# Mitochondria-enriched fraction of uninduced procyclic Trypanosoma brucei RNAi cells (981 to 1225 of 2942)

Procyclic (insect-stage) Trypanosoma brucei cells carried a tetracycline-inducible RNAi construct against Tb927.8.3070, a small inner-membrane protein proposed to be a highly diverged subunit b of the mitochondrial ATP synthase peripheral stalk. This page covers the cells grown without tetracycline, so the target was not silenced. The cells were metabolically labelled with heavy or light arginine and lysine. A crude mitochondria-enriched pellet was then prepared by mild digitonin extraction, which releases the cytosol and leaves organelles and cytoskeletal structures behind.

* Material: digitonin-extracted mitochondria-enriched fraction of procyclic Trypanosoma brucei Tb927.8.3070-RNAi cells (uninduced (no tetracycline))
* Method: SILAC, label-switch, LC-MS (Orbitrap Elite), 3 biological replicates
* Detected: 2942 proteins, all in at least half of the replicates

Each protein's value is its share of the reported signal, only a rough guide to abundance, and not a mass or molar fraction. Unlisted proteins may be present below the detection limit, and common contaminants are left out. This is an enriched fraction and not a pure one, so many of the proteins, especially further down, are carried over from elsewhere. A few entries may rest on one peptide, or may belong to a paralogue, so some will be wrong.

| gene or accession | protein name | abundance (ppm) |
| --- | --- | --- |
| Tb927.7.6090 | hypothetical protein, conserved | 81 |
| Tb927.8.1110 | 40S ribosomal protein S9, putative | 81 |
| Tb927.10.8780 | hypothetical protein, conserved | 80 |
| Tb927.5.1880 | Ecotin-like protein 2 | 80 |
| Tb927.11.17040 | expression site-associated gene (ESAG) protein, putative,expression site-associated gene 4 (ESAG4) protein, putative,receptor-type adenylate cyclase, putative | 80 |
| Tb927.10.13110 | dynein light chain, putative,dynein light chain 2B, cytoplasmic, putative,predicted dynein modulator,roadblock/LC7 family member | 80 |
| Tb927.10.380 | mitochondrial RNA binding complex 1 subunit (PPR5) | 79 |
| Tb927.8.6750 | translationally controlled tumor protein (TCTP), putative | 79 |
| Tb927.11.2580 | hypothetical protein, conserved | 79 |
| Tb927.3.2080 | hypothetical protein, conserved | 79 |
| TB927.1.1200 | Uncharacterized protein | 79 |
| Tb927.8.820 | hypothetical protein, conserved | 79 |
| Tb927.11.9420 | ATP synthase, putative | 78 |
| Tb927.11.8800 | hypothetical protein, conserved | 78 |
| Tb927.11.2620 | hypothetical protein, conserved | 78 |
| Tb927.11.13220 | phospholipid:diacylglycerol acyltransferase-like protein | 78 |
| Tb927.11.10330 | hypothetical protein, conserved | 78 |
| Tb927.7.6180 | hypothetical protein, conserved | 78 |
| Tb927.11.6440 | hypothetical protein, conserved | 78 |
| Tb927.2.1920 | expression site-associated gene (ESAG) protein, putative,expression site-associated gene 5 (ESAG5) protein, putative | 78 |
| Tb927.11.5650 | replication factor C, subunit 1, putative,replication factor C large subunit, putative | 78 |
| Tb927.6.1570 | 2-hydroxy-3-oxopropionate reductase, putative | 78 |
| Tb927.11.16860 | mitochondrial RNA binding protein (MRB8620) | 78 |
| Tb927.7.4480 | adenosine 5-monophosphoramidase, putative | 78 |
| Tb927.8.5200 | hypothetical protein, conserved | 78 |
| Tb927.11.2430 | Cytoplasmic dynein 2 heavy chain (DYNC2H1), putative,Cytoplasmic dynein 2 heavy chain (DYNC2H2), putative (DHC1b) | 78 |
| Tb927.8.5560 | hypothetical protein, conserved | 77 |
| Tb927.3.1690 | hypothetical protein, conserved | 77 |
| Tb927.4.3430 | hypothetical protein, conserved | 77 |
| Tb927.3.2300 | hypothetical protein, conserved | 77 |
| Tb927.9.11120 | hypothetical protein, conserved | 77 |
| Tb927.10.11970 | glutamine aminotransferase (GlnAT) (GlnAT) | 77 |
| Tb927.9.13580 | hypothetical protein, conserved | 77 |
| Tb927.11.4920 | hypothetical protein, conserved | 76 |
| Tb927.7.4910 | hypothetical protein, conserved | 76 |
| Tb927.8.1910 | acetylornithine deacetylase, putative,metallo-peptidase, Clan MH, Family M18 (ArgE) | 76 |
| Tb927.11.8060 | hypothetical protein, conserved | 76 |
| Tb927.4.4700 | hypothetical protein, conserved | 76 |
| Tb927.6.4920 | S-adenosylmethionine synthetase, putative (METK1) | 76 |
| Tb11.02.5400 | cystathionine beta-synthase, putative | 76 |
| Tb927.11.12240 | ubiquitin carboxyl-terminal hydrolase, putative,cysteine peptidase, Clan CA, family C19, putative | 76 |
| Tb927.3.2340 | peroxin-2,glycosome import protein (gim1) (PEX2) | 76 |
| Tb927.8.6480 | CAF17 C-terminal domain-containing protein | 76 |
| Tb927.10.13720 | RNA-binding protein, putative (RBP29) | 76 |
| Tb927.8.4280 | nuclear transport factor 2, putative | 76 |
| Tb927.5.2280 | acetyltransferase, putative | 76 |
| Tb927.11.16750 | hypothetical protein, conserved | 76 |
| Tb927.3.2600 | ATP-dependent DEAD/H RNA helicase, putative | 75 |
| Tb927.10.12180 | hypothetical protein, conserved | 75 |
| Tb927.8.5280 | hypothetical protein, conserved | 75 |
| Tb927.10.15220 | hypothetical protein, conserved | 75 |
| Tb927.4.3160 | dihydroxyacetone phosphate acyltransferase, putative (DAT) | 75 |
| Tb927.11.760 | protein phosphatase 2C, putative | 75 |
| Tb927.7.1060 | hypothetical protein, conserved | 75 |
| Tb927.9.11260 | nucleoside diphosphate kinase, putative | 75 |
| Tb927.10.6180 | hypothetical protein, conserved | 75 |
| Tb927.8.4380 | hypothetical protein, conserved | 75 |
| Tb927.9.5280 | unspecified product | 74 |
| Tb927.11.940 |  | 74 |
| Tb927.11.13400 | hypothetical protein, conserved | 74 |
| Tb927.9.8680 | cytochrome c oxidase assembly factor, putative | 74 |
| Tb927.10.5050 | hypothetical protein, conserved | 74 |
| Tb927.10.2380 | hypothetical protein, conserved | 74 |
| Tb927.7.6460 | FG-GAP repeat protein, putative,intergrin alpha chain protein, putative | 74 |
| Tb927.9.10470 | hypothetical protein, conserved | 74 |
| Tb927.9.8160 | chaperone protein DNAj, putative | 74 |
| Tb927.7.2950 | hypothetical protein, conserved | 74 |
| Tb927.7.240 | 40S ribosomal protein S33, putative | 73 |
| Tb927.10.170 | pseudouridine synthase, Cbf5p | 73 |
| Tb927.3.4680 | RAB GDP dissociation inhibitor alpha, putative | 73 |
| Tb927.7.6660 | chaperone protein DNAj, putative | 73 |
| Tb927.5.510 | hypothetical protein, conserved | 73 |
| Tb927.6.4370 | eukaryotic translation initiation factor 3 subunit 7-like protein | 73 |
| Tb927.11.3620 | nucleobase/nucleoside transporter 8.1 (NT8.1) | 72 |
| Tb927.9.2650 | hypothetical protein, conserved | 72 |
| Tb927.7.800 | mitochondrial RNA binding complex 1 subunit (MRB800) | 72 |
| Tb927.6.1440 | hypothetical protein, conserved | 72 |
| Tb927.11.14970 | hypothetical protein, conserved | 72 |
| Tb927.11.14700 | hypothetical protein, conserved | 72 |
| Tb927.9.15420 | unspecified product | 72 |
| Tb927.8.6440 | RNA-binding protein, putative (RPB20) | 72 |
| Tb927.10.11760 | pumilio/PUF RNA binding protein 6 (PUF6) | 72 |
| Tb927.9.11910 | hypothetical protein, conserved | 72 |
| Tb927.8.4250 | hypothetical protein, conserved | 72 |
| Tb927.6.4180 | hypothetical protein, conserved | 72 |
| Tb927.9.5730 | nucleosome assembly protein-like protein | 72 |
| Tb927.11.5970 | phosphoinositide-specific phospholipase C, putative | 72 |
| Tb927.11.2570 | hypothetical protein, conserved | 71 |
| Tb927.6.4000 | small glutamine-rich tetratricopeptide repeat protein, putative (SGT) | 71 |
| Tb927.8.1770 | hypothetical protein, conserved | 71 |
| Tb927.3.5530 | Tb-292 membrane associated protein (Tb-292) | 71 |
| Tb927.9.8260 | rhomboid-like protein,serine peptidase, Clan S- , family S54, putative | 71 |
| Tb927.7.4880 | hypothetical protein, conserved | 71 |
| Tb927.8.2570 | hypothetical protein, conserved | 71 |
| Tb927.8.5510 | apurinic/apyrimidinic endonuclease, putative | 71 |
| Tb927.3.3180 | Nucleoporin (TbNup98) | 71 |
| Tb927.2.5130 | hypothetical protein, conserved | 70 |
| Tb927.11.8380 | NADPH--cytochrome p450 reductase, putative (CPR) | 70 |
| Tb927.3.3300 | hypothetical protein, conserved | 70 |
| Tb927.3.1730 | hypothetical protein, conserved | 70 |
| Tb927.11.15730 | hypothetical protein, conserved | 70 |
| Tb927.10.10160 | hypothetical protein, conserved | 70 |
| Tb927.10.2290 | chaperone protein DNAj, putative | 70 |
| Tb927.9.1750 | hypothetical protein, conserved | 70 |
| Tb927.3.4240 | thioredoxin, putative | 70 |
| Tb927.11.11740 | membrane-bound acid phosphatase, putative | 70 |
| Tb927.4.1970 | hypothetical protein, conserved | 70 |
| Tb927.7.220 | CDP-diacylglycerol synthetase, putative | 69 |
| Tb927.10.5640 | hypothetical protein, conserved | 69 |
| Tb927.3.1000 | frataxin-like, mitochondrial precursor, putative | 69 |
| Tb927.3.2840 | inorganic pyrophosphatase, putative | 69 |
| Tb927.11.15370 | hypothetical protein, conserved (TbKap123) | 69 |
| Tb927.10.12000 | iron-sulfur cluster assembly protein, putative | 69 |
| Tb927.2.2130 | small GTP-binding protein RAB6, putative | 69 |
| Tb927.10.6020 | hypothetical protein, conserved | 69 |
| Tb927.8.6070 | basal body component,ML protein (TBBC) | 69 |
| Tb927.5.3280 | hypothetical protein, conserved | 69 |
| Tb927.9.11900 | acyl transferase-like protein | 68 |
| Tb927.11.11290 | heat shock protein 70, putative | 68 |
| Tb927.11.1990 | arginyl-tRNA synthetase, putative | 68 |
| Tb927.2.2940 | hypothetical protein, conserved | 68 |
| Tb927.7.590 | hypothetical protein, conserved | 68 |
| Tb927.4.5000 | hypothetical protein, conserved | 68 |
| Tb927.4.330 | hypothetical protein, conserved | 68 |
| Tb927.11.12500 | hypothetical protein, conserved | 68 |
| Tb927.11.13820 | hypothetical protein, conserved | 68 |
| Tb927.11.6660 | hypothetical protein, conserved | 68 |
| Tb927.7.3280 | translation initiation factor IF-2, putative | 67 |
| Tb927.11.7740 | dynein light chain, putative | 67 |
| Tb927.4.750 | 50S ribosomal protein L7Ae, putative | 67 |
| Tb927.3.1810 | hypothetical protein, conserved | 67 |
| Tb927.7.1290 | hypothetical protein, conserved | 67 |
| Tb927.11.8950 | leucine rich repeat (TbLRRP1) | 67 |
| Tb927.11.1400 | hypothetical protein, conserved | 67 |
| Tb927.8.8120 | hypothetical protein, conserved | 67 |
| Tb927.10.6200 | hypothetical protein, conserved | 67 |
| Tb927.9.11880 | hypothetical protein, conserved | 67 |
| Tb927.10.15790 | hypothetical protein, conserved | 67 |
| Tb927.11.15000 | survival of motor neuron (SMN)-like protein (TbSMN) | 66 |
| Tb927.11.16710 | hypothetical protein, conserved | 66 |
| Tb927.9.7170 | hypothetical protein, conserved | 66 |
| Tb927.6.1250 | hypothetical protein, conserved | 66 |
| Tb927.3.2350 | hypothetical protein, conserved | 66 |
| Tb927.10.7690 | rib72 protein- like protein | 66 |
| Tb927.10.5930 | protein kinase, putative | 66 |
| Tb927.7.6670 | hypothetical protein, conserved | 66 |
| Tb927.11.9640 | glycyl-tRNA synthetase, putative | 65 |
| Tb927.3.4380 | Tob55, putative | 65 |
| Tb927.11.15900 | 60S ribosomal protein L27, putative | 65 |
| Tb927.10.10610 | protein tyrosine phosphatase, putative | 65 |
| Tb927.11.7170 | seryl-tRNA synthetase | 65 |
| Tb927.5.2950 | hypothetical protein, conserved | 65 |
| Tb927.3.700 | hypothetical protein, conserved | 65 |
| Tb927.11.1680 | vesicular-fusion protein SEC18, putative | 65 |
| Tb927.5.4390 | hypothetical protein, conserved | 65 |
| Tb927.10.5540 | hypothetical protein, conserved | 64 |
| Tb927.11.9280 | hypothetical protein, conserved | 64 |
| Tb927.6.4520 | hypothetical protein, conserved | 64 |
| Tb927.7.4470 | hypothetical protein, conserved | 64 |
| Tb927.11.3300 | hypothetical protein, conserved | 64 |
| Tb927.8.2240 | Tryptophanyl-tRNA synthetase 2 | 64 |
| Tb927.10.4980 | ubiquitin-like protein DSK2, putative (DSK2) | 64 |
| Tb927.10.6840 | hypothetical protein, conserved | 64 |
| Tb927.9.13040 | hypothetical protein, conserved | 63 |
| Tb927.2.4370 | trypanothione synthetase (TRYS) | 63 |
| Tb927.9.11770 | hypothetical protein, conserved | 63 |
| Tb927.9.7550 | adenylosuccinate lyase, putative (ASL) | 63 |
| Tb927.7.1280 | hypothetical protein, conserved | 63 |
| Tb927.11.15850 | kinteoplast poly(A) polymerase complex 1 subunit | 63 |
| Tb927.9.9710 | hypothetical protein, conserved | 63 |
| Tb927.10.3200 | U2 splicing auxiliary factor, putative (U2AF35) | 63 |
| Tb927.3.800 | hypothetical protein, conserved | 63 |
| Tb927.10.10280 | microtubule-associated protein, putative | 63 |
| Tb927.8.750 | nucleolar RNA-binding protein, putative | 62 |
| Tb927.11.6830 | hypothetical protein, conserved | 62 |
| Tb927.5.4120 | hypothetical protein, conserved | 62 |
| Tb927.11.15870 | hypothetical protein, conserved | 62 |
| Tb927.10.15010 | lipoic acid synthetase, mitochondrial precursor, putative | 62 |
| Tb927.10.14860 | hypothetical protein, conserved | 62 |
| Tb927.10.4120 | 60S ribosomal protein L30 (RPL30) | 62 |
| Tb927.11.11210 | paraflagellar rod component, putative (PFC17) | 62 |
| Tb927.2.2670 | histone H4 variant | 62 |
| Tb927.11.11590 | eukaryotic translation initiation factor, putative | 61 |
| Tb927.9.5590 | DNA topoisomerase ii (TOP2) | 61 |
| Tb927.11.4540 | nucleoporin 48 (TbNup48) | 61 |
| Tb927.6.4710 | calmodulin, putative | 61 |
| Tb927.8.1820 | nonspecific lipid-transfer protein, putative,sterol carrier protein, putative | 61 |
| Tb927.7.1600 | C-1-tetrahydrofolate synthase, cytoplasmic, putative | 61 |
| Tb927.11.10340 | phosphoglycerate mutase family member 5, putative | 61 |
| Tb927.8.1880 | hypothetical protein, conserved | 61 |
| Tb927.5.4350 | NUDIX hydrolase, putative | 61 |
| Tb927.10.9260 | hypothetical protein, conserved | 61 |
| Tb927.7.2760 | hypothetical protein, conserved | 60 |
| Tb927.7.4440 | hypothetical protein, conserved | 60 |
| Tb927.6.4200 | hypothetical protein, conserved | 60 |
| Tb927.5.2790 | mitochondrial DNA polymerase beta-PAK (Pol beta-PAK) | 60 |
| Tb927.10.15530 | ABC transport system ATP-binding protein, putative | 60 |
| Tb927.3.4790 | aminopeptidase, putative,metallo-peptidase, Clan MA(E) Family M1 | 60 |
| Tb927.6.2360 | adenosine kinase, putative | 60 |
| Tb927.10.6880 | glyceraldehyde 3-phosphate dehydrogenase, cytosolic (GAP) | 60 |
| Tb927.11.10770 | hypothetical protein, conserved | 59 |
| Tb927.8.2020 | agmatinase, putative | 59 |
| Tb927.11.4330 | hypothetical protein, conserved | 59 |
| Tb927.10.6300 | hypothetical protein, conserved | 59 |
| Tb927.11.8700 | hypothetical protein, conserved | 59 |
| Tb927.11.15210 | hypothetical protein, conserved | 59 |
| Tb927.10.14810 | hypothetical protein, conserved | 59 |
| Tb927.5.2850 | radial spoke protein RSP2, putative | 59 |
| Tb927.11.3750 | NADH-cytochrome b5 reductase, putative (B5R) | 58 |
| Tb927.11.15860 | L-Lysine transport protein, putative | 58 |
| Tb927.8.1600 | lysyl-tRNA synthetase, putative | 58 |
| Tb927.3.4640 | hypothetical protein, conserved | 58 |
| Tb927.11.870 | hypothetical protein, conserved | 58 |
| Tb927.5.3410 | hypothetical protein, conserved | 58 |
| Tb927.7.4460 | hypothetical protein, conserved | 57 |
| Tb927.11.16870 | NADH dehydrogenase subunit NI8M, putative | 57 |
| Tb11.v5.0159 | hypothetical protein, conserved | 57 |
| Tb927.5.2590 | hypothetical protein, conserved | 57 |
| Tb927.2.1860 | mitochondrial RNA binding complex 1 subunit (MRB1860) | 57 |
| Tb927.11.9650 | hypothetical protein, conserved | 57 |
| Tb927.10.13830 | chaperone protein DNAj, putative | 57 |
| Tb927.4.4690 | hypothetical protein, conserved | 57 |
| Tb927.4.1680 | ZFP family member, putative (ZC3H10) | 57 |
| Tb927.11.1290 | hypothetical protein, conserved | 57 |
| Tb927.3.970 | hypothetical protein, conserved | 57 |
| Tb927.6.1140 | dolichyl-P-Man:GDP-Man5GlcNAc2-PP-dolichyl alpha-1,2-mannosyltransferase, putative | 57 |
| Tb927.4.450 | coatomer alpha subunit, putative (TbCoatomerAlpha) | 57 |
| Tb927.4.2010 | acyl-CoA binding protein, putative (ACBP) | 56 |
| Tb927.10.1030 | serine carboxypeptidase III precursor, putative,serine peptidase, Clan SC, Family S10 (CBP1) | 56 |
| Tb927.10.14240 | N-myristoyltransferase (NMT) | 56 |
| Tb927.7.4500 | hypothetical protein, conserved | 56 |
| Tb927.7.1200 | hypothetical protein, conserved | 56 |
| Tb927.8.4150 | hypothetical protein, conserved | 56 |
| Tb927.8.2290 | hypothetical protein, conserved | 56 |
| Tb927.4.4360 | monoglyceride lipase, putative | 56 |
| Tb927.5.1260 | hypothetical protein, conserved | 56 |
| Tb927.7.7500 | thymine-7-hydroxylase, putative (TLP7) | 56 |
| Tb927.10.6350 | trypanin (trypanin) | 56 |
| Tb927.11.6640 | cytochrome b5, putative (CYB5) | 56 |
| Tb927.11.7330 | hypothetical protein, conserved | 55 |
| Tb927.5.3360 | 50S ribosomal protein L2, putative | 55 |
| Tb927.6.3940 | hypothetical protein, conserved | 55 |
| Tb927.11.570 | hypothetical protein, conserved | 55 |
| Tb927.11.1260 | copper-transporting ATPase-like protein, putative | 55 |
| Tb927.7.6990 | hypothetical protein, conserved | 55 |